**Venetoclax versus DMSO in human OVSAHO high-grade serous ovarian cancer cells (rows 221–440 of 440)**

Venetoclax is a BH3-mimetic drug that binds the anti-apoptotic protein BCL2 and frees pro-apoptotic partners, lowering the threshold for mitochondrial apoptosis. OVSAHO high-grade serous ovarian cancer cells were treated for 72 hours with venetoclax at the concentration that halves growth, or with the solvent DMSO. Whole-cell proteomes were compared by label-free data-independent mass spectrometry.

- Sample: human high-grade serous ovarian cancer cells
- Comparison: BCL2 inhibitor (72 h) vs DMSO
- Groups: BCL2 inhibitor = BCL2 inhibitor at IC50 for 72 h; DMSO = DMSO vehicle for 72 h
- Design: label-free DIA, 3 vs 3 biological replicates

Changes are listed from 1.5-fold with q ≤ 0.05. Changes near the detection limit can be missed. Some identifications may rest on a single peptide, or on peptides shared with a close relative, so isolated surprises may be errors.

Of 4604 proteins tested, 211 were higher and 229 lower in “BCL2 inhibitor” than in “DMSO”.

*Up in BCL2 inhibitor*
Gene name	Protein	Fold change	q
SLC7A5	Large neutral amino acids transporter small subunit 1	2.3x	0.01
CALCOCO1	Calcium-binding and coiled-coil domain-containing protein 1	2.3x	0.02
LRRFIP2	Leucine-rich repeat flightless-interacting protein 2	2.3x	0.01
CASP4	Caspase-4	2.2x	0.004
HABP2	Factor VII-activating protease	2.2x	0.05
WBP2	WW domain-binding protein 2	2.2x	0.04
CRAT	Carnitine O-acetyltransferase	2.2x	0.01
PPP3CA	Protein phosphatase 3 catalytic subunit alpha	2.2x	0.009
PROS1	Vitamin K-dependent protein S	2.2x	0.02
CFI	Complement factor I	2.2x	0.006
TUBB3	Tubulin beta-3 chain	2.2x	0.03
PTP4A2	Protein tyrosine phosphatase type IVA 2	2.1x	0.004
SLFN5	Schlafen family member 5	2.1x	0.01
CES2	Cocaine esterase	2.1x	0.02
MOCS3	Adenylyltransferase and sulfurtransferase MOCS3	2.1x	0.009
HSPA5	Endoplasmic reticulum chaperone BiP	2.1x	0.004
ZMIZ2	Zinc finger MIZ domain-containing protein 2	2.1x	0.02
SLC3A2	Amino acid transporter heavy chain SLC3A2	2.1x	0.009
F9	Coagulation factor IX	2.1x	0.02
UPRT	Uracil phosphoribosyltransferase homolog	2.1x	0.04
MXRA7	Matrix-remodeling-associated protein 7	2.1x	0.02
LRRCC1	Leucine-rich repeat and coiled-coil domain-containing protein 1	2.1x	0.02
MARCKS	Myristoylated alanine-rich C-kinase substrate	2.1x	0.02
NUCB2	Nucleobindin-2	2x	0.007
GSN	Gelsolin	2x	0.004
EIF2B5	Translation initiation factor eIF2B subunit epsilon	2x	0.04
RAB6D	Ras-related protein Rab-6D	2x	0.004
DNAJC5	DnaJ homolog subfamily C member 5	2x	0.05
TUT4	Terminal uridylyltransferase 4	2x	0.03
APOE	Apolipoprotein E	2x	0.04
MAN1B1	Endoplasmic reticulum mannosyl-oligosaccharide 1,2-alpha-mannosidase	2x	0.02
CCNT1	Cyclin-T1	1.9x	0.03
IL18	Interleukin-18	1.9x	0.02
CCDC91	Coiled-coil domain-containing protein 91	1.9x	0.04
TAGLN	Transgelin	1.9x	0.003
BLTP3A	Bridge-like lipid transfer protein family member 3A	1.9x	0.03
DLGAP4	Disks large-associated protein 4	1.9x	0.04
FGFR3	Fibroblast growth factor receptor 3	1.9x	0.02
PEA15	Astrocytic phosphoprotein PEA-15	1.9x	0.02
UNC119B	Protein unc-119 homolog B	1.9x	0.02
AFAP1	Actin filament-associated protein 1	1.8x	0.02
TRIM21	E3 ubiquitin-protein ligase TRIM21	1.8x	0.03
NT5C	5'(3')-deoxyribonucleotidase, cytosolic type	1.8x	0.04
SIRT2	NAD-dependent protein deacetylase sirtuin-2	1.8x	0.04
PSMB4	Proteasome subunit beta type-4	1.8x	0.02
GFPT2	Glutamine--fructose-6-phosphate aminotransferase [isomerizing] 2	1.8x	0.02
GSTM1	Glutathione S-transferase Mu 1	1.8x	0.02
AKAP9	A-kinase anchor protein 9	1.8x	0.05
WARS1	Tryptophan--tRNA ligase, cytoplasmic	1.8x	0.005
TMEM41B	Transmembrane protein 41B	1.8x	0.01
SLU7	Pre-mRNA-splicing factor SLU7	1.8x	0.007
ATP2B4	Plasma membrane calcium-transporting ATPase 4	1.8x	0.009
TIMM10	Mitochondrial import inner membrane translocase subunit Tim10	1.8x	0.04
MIA2	Melanoma inhibitory activity protein 2	1.8x	0.04
NRAS	GTPase NRas	1.8x	0.05
TUBA4A	Tubulin alpha-4A chain	1.7x	0.005
S100A11	Protein S100-A11	1.7x	0.02
QSOX1	Sulfhydryl oxidase 1	1.7x	0.05
COL1A2	Collagen alpha-2(I) chain	1.7x	0.03
HGFAC	Hepatocyte growth factor activator serine protease	1.7x	0.02
MIEN1	Migration and invasion enhancer 1	1.7x	0.02
AKAP12	A-kinase anchor protein 12	1.7x	0.03
EPDR1	Mammalian ependymin-related protein 1	1.7x	0.02
EEA1	Early endosome antigen 1	1.7x	0.02
RCN1	Reticulocalbin-1	1.7x	0.01
BACC1	BPTF-associated chromatin complex component 1	1.7x	0.03
S100A16	Protein S100-A16	1.7x	0.03
GTF2A1	Transcription initiation factor IIA subunit 1	1.7x	0.04
ACTR3B	Actin-related protein 3B	1.7x	0.02
RRAGC	Ras-related GTP-binding protein C	1.7x	0.02
VPS18	Vacuolar protein sorting-associated protein 18 homolog	1.7x	0.03
TMED2	Transmembrane emp24 domain-containing protein 2	1.7x	0.04
GABARAP	Gamma-aminobutyric acid receptor-associated protein	1.7x	0.005
NIPSNAP3A	Protein NipSnap homolog 3A	1.7x	0.04
THBS3	Thrombospondin-3	1.7x	0.03
EXOC2	Exocyst complex component 2	1.7x	0.03
MOB2	MOB kinase activator 2	1.7x	0.02
MMAB	Corrinoid adenosyltransferase MMAB	1.7x	0.04
CALD1	Caldesmon	1.6x	0.007
RAB1A	Ras-related protein Rab-1A	1.6x	0.02
PBDC1	Protein PBDC1	1.6x	0.02
XPNPEP1	Xaa-Pro aminopeptidase 1	1.6x	0.03
LSM2	U6 snRNA-associated Sm-like protein LSm2	1.6x	0.04
EFEMP1	EGF-containing fibulin-like extracellular matrix protein 1	1.6x	0.02
RPS6KA3	Ribosomal protein S6 kinase alpha-3	1.6x	0.02
CIAO2A	Cytosolic iron-sulfur assembly component 2A	1.6x	0.04
PDIA4	Protein disulfide-isomerase A4	1.6x	0.007
DNAJC3	DnaJ homolog subfamily C member 3	1.6x	0.006
UGGT2	UDP-glucose:glycoprotein glucosyltransferase 2	1.6x	0.05
ATE1	Arginyl-tRNA--protein transferase 1	1.6x	0.05
GET4	Golgi to ER traffic protein 4 homolog	1.6x	0.05
EPHA2	Ephrin type-A receptor 2	1.6x	0.04
RAB32	Ras-related protein Rab-32	1.6x	0.01
ARMC1	Armadillo repeat-containing protein 1	1.6x	0.02
LAMP2	Lysosome-associated membrane glycoprotein 2	1.6x	0.02
FKBP2	Peptidyl-prolyl cis-trans isomerase FKBP2	1.6x	0.01
FLNC	Filamin-C	1.6x	0.009
SAR1B	Small COPII coat GTPase SAR1B	1.6x	0.02
NENF	Neudesin	1.6x	0.03
SYPL1	Synaptophysin-like protein 1	1.6x	0.04
GFPT1	Glutamine--fructose-6-phosphate aminotransferase [isomerizing] 1	1.6x	0.008
EEF1E1	Eukaryotic translation elongation factor 1 epsilon-1	1.6x	0.01
LAMA5	Laminin subunit alpha-5	1.6x	0.03
CCDC9	Coiled-coil domain-containing protein 9	1.6x	0.04
REXO2	Oligoribonuclease, mitochondrial	1.6x	0.02
TARBP1	tRNA (guanosine(18)-2'-O)-methyltransferase TARBP1	1.5x	0.04
RAB6B	Ras-related protein Rab-6B	1.5x	0.03
IRS2	Insulin receptor substrate 2	1.5x	0.05
H1-10	Histone H1.10	1.5x	0.03
DYNLT3	Dynein light chain Tctex-type 3	1.5x	0.05
GCLM	Glutamate--cysteine ligase regulatory subunit	1.5x	0.008
PPP3R1	Calcineurin subunit B type 1	1.5x	0.02
SERPINB1	Leukocyte elastase inhibitor	1.5x	0.02
P3H2	Prolyl 3-hydroxylase 2	1.5x	0.02
ARL1	ADP-ribosylation factor-like protein 1	1.5x	0.02

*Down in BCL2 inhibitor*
Gene	Protein	Fold change	q
MRPL53	Large ribosomal subunit protein mL53	1.9x	0.05
COX7B	Cytochrome c oxidase subunit 7B, mitochondrial	1.9x	0.03
SUGP1	SURP and G-patch domain-containing protein 1	1.9x	0.03
BAIAP2	BAR/IMD domain-containing adapter protein 2	1.9x	0.004
PCNA	Proliferating cell nuclear antigen	1.9x	0.003
CLUH	Clustered mitochondria protein homolog	1.9x	0.02
SAFB2	Scaffold attachment factor B2	1.9x	0.004
MRPL54	Large ribosomal subunit protein mL54	1.9x	0.02
NDUFA8	NADH dehydrogenase [ubiquinone] 1 alpha subcomplex subunit 8	1.8x	0.007
SAFB	Scaffold attachment factor B1	1.8x	0.004
NCAPH	Condensin complex subunit 2	1.8x	0.01
CTNNB1	Catenin beta-1	1.8x	0.01
NUF2	Kinetochore protein Nuf2	1.8x	0.04
MRPL14	Large ribosomal subunit protein uL14m	1.8x	0.02
NDUFB8	NADH dehydrogenase [ubiquinone] 1 beta subcomplex subunit 8, mitochondrial	1.8x	0.03
COX6B1	Cytochrome c oxidase subunit 6B1	1.8x	0.04
PLD3	5'-3' exonuclease PLD3	1.8x	0.01
GHITM	Growth hormone-inducible transmembrane protein	1.8x	0.03
AGRN	Agrin	1.8x	0.009
CTDSPL2	CTD small phosphatase-like protein 2	1.8x	0.03
MRPS5	Small ribosomal subunit protein uS5m	1.8x	0.02
GCSH	Glycine cleavage system H protein, mitochondrial	1.8x	0.03
MRPS7	Small ribosomal subunit protein uS7m	1.8x	0.02
PTCD3	Small ribosomal subunit protein mS39	1.7x	0.02
ADNP	Activity-dependent neuroprotector homeobox protein	1.7x	0.009
C19orf53	Leydig cell tumor 10 kDa protein homolog	1.7x	0.02
DDX50	ATP-dependent RNA helicase DDX50	1.7x	0.02
YME1L1	ATP-dependent zinc metalloprotease YME1L1	1.7x	0.02
DPF2	Zinc finger protein ubi-d4	1.7x	0.04
RPL13	Large ribosomal subunit protein eL13	1.7x	0.007
CLU	Clusterin	1.7x	0.008
BUD31	Protein BUD31 homolog	1.7x	0.009
VRK1	Serine/threonine-protein kinase VRK1	1.7x	0.02
SAMD4B	Protein Smaug homolog 2	1.7x	0.02
NSUN4	5-cytosine rRNA methyltransferase NSUN4	1.7x	0.02
PHF6	PHD finger protein 6	1.7x	0.02
DNAJB6	DnaJ homolog subfamily B member 6	1.7x	0.02
TCF4	Transcription factor 4	1.7x	0.04
MRPL3	Large ribosomal subunit protein uL3m	1.7x	0.03
RPL34	Large ribosomal subunit protein eL34	1.7x	0.003
PIH1D1	PIH1 domain-containing protein 1	1.7x	0.04
TMPO	Lamina-associated polypeptide 2, isoform alpha	1.7x	0.02
PRMT1	Protein arginine N-methyltransferase 1	1.7x	0.004
TRIP6	Thyroid receptor-interacting protein 6	1.7x	0.006
UQCRC1	Cytochrome b-c1 complex subunit 1, mitochondrial	1.7x	0.005
PTGES3	Prostaglandin E synthase 3	1.7x	0.02
MRPL45	Large ribosomal subunit protein mL45	1.7x	0.03
CDK1	Cyclin-dependent kinase 1	1.7x	0.007
LMNB1	Lamin-B1	1.7x	0.03
CEP131	Centrosomal protein of 131 kDa	1.7x	0.04
RPL8	Large ribosomal subunit protein uL2	1.7x	0.003
HSPG2	Basement membrane-specific heparan sulfate proteoglycan core protein	1.7x	0.01
CDKN2A	Cyclin-dependent kinase inhibitor 2A	1.7x	0.02
RNF40	E3 ubiquitin-protein ligase BRE1B	1.6x	0.03
DCK	Deoxycytidine kinase	1.6x	0.04
MSH2	DNA mismatch repair protein Msh2	1.6x	0.01
DHFR	Dihydrofolate reductase	1.6x	0.02
BANF1	Barrier-to-autointegration factor	1.6x	0.04
GATAD2A	Transcriptional repressor p66-alpha	1.6x	0.03
SUGP2	SURP and G-patch domain-containing protein 2	1.6x	0.02
RPS14	Small ribosomal subunit protein uS11	1.6x	0.004
SORT1	Sortilin	1.6x	0.03
SRSF6	Serine/arginine-rich splicing factor 6	1.6x	0.01
GPX8	Probable glutathione peroxidase 8	1.6x	0.004
MCM5	DNA replication licensing factor MCM5	1.6x	0.02
NDUFA10	NADH dehydrogenase [ubiquinone] 1 alpha subcomplex subunit 10, mitochondrial	1.6x	0.02
DHCR24	Delta(24)-sterol reductase	1.6x	0.03
TAPBP	Tapasin	1.6x	0.004
CD59	CD59 glycoprotein	1.6x	0.01
CDK4	Cyclin-dependent kinase 4	1.6x	0.02
SMARCB1	SWI/SNF-related matrix-associated actin-dependent regulator of chromatin subfamily B member 1	1.6x	0.02
DHX30	ATP-dependent RNA helicase DHX30	1.6x	0.02
IRGQ	Immunity-related GTPase family Q protein	1.6x	0.02
QPCTL	Glutaminyl-peptide cyclotransferase-like protein	1.6x	0.02
PKN1	Serine/threonine-protein kinase N1	1.6x	0.03
GTF2I	General transcription factor II-I	1.6x	0.005
CAPRIN1	Caprin-1	1.6x	0.004
CSDE1	Cold shock domain-containing protein E1	1.6x	0.009
SP1	Transcription factor Sp1	1.6x	0.04
DDX21	Nucleolar RNA helicase 2	1.6x	0.03
ERAL1	GTPase Era, mitochondrial	1.6x	0.02
MRPL49	Large ribosomal subunit protein mL49	1.6x	0.02
SELENOO	Protein adenylyltransferase SelO, mitochondrial	1.6x	0.02
RPL10	Large ribosomal subunit protein uL16	1.6x	0.007
ATP5PB	ATP synthase peripheral stalk subunit b, mitochondrial	1.6x	0.02
HCCS	Holocytochrome c-type synthase	1.6x	0.02
ECE1	Endothelin-converting enzyme 1	1.6x	0.03
BCLAF1	Bcl-2-associated transcription factor 1	1.6x	0.008
OGT	UDP-N-acetylglucosamine--peptide N-acetylglucosaminyltransferase 110 kDa subunit	1.6x	0.03
DNAJC8	DnaJ homolog subfamily C member 8	1.5x	0.05
PHPT1	14 kDa phosphohistidine phosphatase	1.5x	0.03
RBM10	RNA-binding protein 10	1.5x	0.02
HNRNPU	Heterogeneous nuclear ribonucleoprotein U	1.5x	0.02
RPL36AL	Ribosomal protein eL42-like	1.5x	0.008
UTP18	U3 small nucleolar RNA-associated protein 18 homolog	1.5x	0.03
NDUFA6	NADH dehydrogenase [ubiquinone] 1 alpha subcomplex subunit 6	1.5x	0.03
BOP1	Ribosome biogenesis protein BOP1	1.5x	0.02
AFAP1L2	Actin filament-associated protein 1-like 2	1.5x	0.007
SMC4	Structural maintenance of chromosomes protein 4	1.5x	0.02
MRPL22	Large ribosomal subunit protein uL22m	1.5x	0.04
DRAP1	Dr1-associated corepressor	1.5x	0.01
MRPL37	Large ribosomal subunit protein mL37	1.5x	0.05
TMOD1	Tropomodulin-1	1.5x	0.02
PPP1R8	Nuclear inhibitor of protein phosphatase 1	1.5x	0.04
RPS15A	Small ribosomal subunit protein uS8	1.5x	0.01